**Ubox5 (RING finger protein 37), Mus musculus [Q925F4]**

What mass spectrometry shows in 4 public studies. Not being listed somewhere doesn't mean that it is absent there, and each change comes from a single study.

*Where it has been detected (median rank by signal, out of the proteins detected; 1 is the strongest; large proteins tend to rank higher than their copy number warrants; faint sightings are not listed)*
cultured microglia [no. 4700 of 7000 (1 study)]

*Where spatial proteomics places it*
cytoplasm (UniProt gives nucleus) [liver]

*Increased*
sorted male germ cells from mouse testis; zygotene vs leptotene spermatocytes: 1.7× (n=3)

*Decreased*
membrane fraction of bone marrow cells from INR leukemic mice co-cultured with bone marrow endothelial cells; Compound 27 Elovl1 inhibitor (7 days) vs vehicle: 1.9× (n=3)